Trypanosoma cruzi Fungal lipase-like domain-containing protein (TCDM_06491)

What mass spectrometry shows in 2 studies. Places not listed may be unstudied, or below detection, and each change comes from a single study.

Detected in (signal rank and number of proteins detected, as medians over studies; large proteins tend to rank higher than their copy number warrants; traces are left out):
* cultured cells	no. 1900 of 3700 (1 study)

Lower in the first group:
* metacyclic trypomastigotes vs epimastigotes [Trypanosoma cruzi Sylvio X10 metacyclic trypomastigotes purified from culture vs Trypanosoma cruzi Sylvio X10 epimastigotes from axenic culture]: 1.8-fold (n=4)
* amastigotes vs epimastigotes [Trypanosoma cruzi Sylvio X10 amastigotes purified from infected H9-C2 cardiomyocyte cultures vs Trypanosoma cruzi Sylvio X10 epimastigotes from axenic culture]: 1.9-fold (n=4)
* cell-derived trypomastigotes vs epimastigotes [Trypanosoma cruzi Sylvio X10 cell culture-derived trypomastigotes from infected H9-C2 cardiomyocyte cultures vs Trypanosoma cruzi Sylvio X10 epimastigotes from axenic culture]: 1.4-fold (n=4)